Title: NIPSNAP2 NIPSNAP domain-containing protein in Cavia porcellus

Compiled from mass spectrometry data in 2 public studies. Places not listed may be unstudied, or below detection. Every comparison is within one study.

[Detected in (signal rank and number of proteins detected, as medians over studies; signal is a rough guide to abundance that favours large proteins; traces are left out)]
• retina [no. 790 of 6600 (1 study)]
• sclera [no. 1400 of 6100 (1 study)]
• choroid [no. 1600 of 6700 (1 study)]
• cochlea [no. 900 of 1300 (1 study)]